**Flotillin (FLOT2) in Sus scrofa**

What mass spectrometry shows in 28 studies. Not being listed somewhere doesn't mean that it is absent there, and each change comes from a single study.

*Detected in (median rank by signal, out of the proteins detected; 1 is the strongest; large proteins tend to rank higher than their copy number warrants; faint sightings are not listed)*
- anterior pituitary cells  #370 of 6400 (1 study)
- caudate nucleus  #600 of 5100 (1 study)
- lung  #650 of 4600 (1 study)
- glomerulus  #360 of 1400 (1 study)
- cerebral cortex  #700 of 4600 (1 study)
- right atrium  #870 of 5200 (1 study)
- longissimus dorsi muscle  #940 of 5100 (1 study)
- endometrium  #940 of 5100 (1 study)
- granulosa cells  #890 of 3700 (2 studies, 450 to 1300)
- airway leukocytes  #720 of 2400 (1 study)
- right ventricle  #1000 of 5000 (1 study)
- left atrium  #1100 of 5200 (1 study)
- lung upper lobe  #830 of 2900 (1 study)
- heart  #570 of 1400 (1 study)
- lung lower lobe  #950 of 3200 (1 study)
- heart left ventricle  #940 of 2400 (2 studies, 750 to 1100)
- fermented sausage (Sus scrofa with Lactococcus lactis)  #900 of 1900 (1 study)
- pancreas  #1700 of 6500 (2 studies, 1200 to 2200)
- skeletal muscle  #1200 of 3000 (1 study)
- lung  #1400 of 4200 (2 studies, 1300 to 1600)
- pancreatic ductal organoids  #2000 of 8300 (1 study)
- left ventricle  #1700 of 5000 (1 study)
- pituitary gland  #1900 of 6400 (1 study)
- kidney  #1400 of 3300 (1 study)
- artery  #1200 of 2100 (1 study)
- liver  #2300 of 5600 (1 study)
- cecum  #1900 of 3500 (1 study)
- peripheral blood mononuclear cells  #1700 of 2800 (1 study)
- heart  #1600 of 2400 (1 study)

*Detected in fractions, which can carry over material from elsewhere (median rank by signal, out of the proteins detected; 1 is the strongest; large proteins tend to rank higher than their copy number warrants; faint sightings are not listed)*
- gastric parietal cells, stimulation-associated vesicles  #390 of 2400 (1 study)
- gastric parietal cells, tubulovesicles  #440 of 2400 (1 study)